**Anamorsin homolog 2 (Os04g0682050), Oryza sativa [Q7XPW7]**

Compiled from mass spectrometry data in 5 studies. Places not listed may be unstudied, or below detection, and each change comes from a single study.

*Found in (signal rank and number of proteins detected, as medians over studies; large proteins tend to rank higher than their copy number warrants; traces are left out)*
- leaf (Oryza sativa with Magnaporthe oryzae); rank 760 of 2300 (1 study)
- seed; rank 1600 of 6000 (1 study)
- anther; rank 1100 of 2000 (1 study)
- leaf; rank 1400 of 2900 (3 studies, 930 to 2000)
- shoot (Oryza sativa with Rhizoctonia solani); rank 2700 of 4300 (1 study)
- shoot; rank 2700 of 4300 (1 study)